Title: PP_4669 (OmpA family protein), Pseudomonas putida [Q88DZ9]

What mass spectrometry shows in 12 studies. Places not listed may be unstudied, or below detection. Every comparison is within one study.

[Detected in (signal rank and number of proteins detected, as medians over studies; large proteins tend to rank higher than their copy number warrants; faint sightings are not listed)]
* cultured cells [no. 1100 of 2000 (11 studies, middle half 920 to 1300)]

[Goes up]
* p-coumarate added to D-alanine and L-malate vs D-alanine and L-malate alone — engineered Pseudomonas putida KT2440 strain grown in M9 minimal medium — 2.6× (n=3)
* CRISPRi PP_0368+PP_0812+PP_0813+PP_0815 vs control strain — Pseudomonas putida KT2440 CRISPRi strains engineered for isoprenol production — 2.2× (n=3)
* CRISPRi PP_0814+PP_0815+PP_1506 vs control strain — Pseudomonas putida KT2440 CRISPRi strains engineered for isoprenol production — 2.4× (n=3)

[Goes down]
* gacA deletion vs parent strain — engineered Pseudomonas putida KT2440 strain 2162 cells — quantified only in parent 2162 (n=4)
* L-malate added to D-alanine vs D-alanine alone — engineered Pseudomonas putida KT2440 strain grown in M9 minimal medium — 2.3× (n=3)
* evolved strain LSM1 vs parental strain JE3692, both in glucose minimal medium — cells of engineered Pseudomonas putida KT2440 strains — 3.2× (n=4)
* evolved strain LSM1 vs parental strain JE3692, both in high sugar mixture medium — cells of engineered Pseudomonas putida KT2440 strains — 3.8× (n=4)
* 24 h vs 8 h in deepwell plates — Pseudomonas putida KT2440 engineered strain 2595 — 12× (n=3)
* 24 h vs 8 h in tubes — Pseudomonas putida KT2440 engineered strain 2595 — 9.1× (n=3)
* 48 h vs 8 h in tubes — Pseudomonas putida KT2440 engineered strain 2595 — quantified only in tube 8 h (n=3)
* acetate-evolved clone vs parental strain, both grown in 100 mM acetate — genome-reduced Pseudomonas putida KT2440 SEM1.4 cells grown on acetate minimal medium — quantified only in Parental (n=4)